== cmoB (tRNA U34 carboxymethyltransferase), Yersinia pestis ==

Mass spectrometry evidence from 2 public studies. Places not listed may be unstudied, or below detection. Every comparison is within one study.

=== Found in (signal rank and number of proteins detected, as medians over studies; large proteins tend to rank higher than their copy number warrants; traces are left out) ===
cultured cells | rank 1000 of 1600 (1 study)

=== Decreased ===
Yersinia pestis KIM10+ grown in LB broth at 21 °C to mid-exponential phase; hdfR deletion vs wild type, grown at 21 °C: 3.2× (n=5)
Yersinia pestis KIM10+ grown in LB broth at 37 °C to mid-exponential phase; hdfR deletion vs wild type, grown at 37 °C: 2.5× (n=5)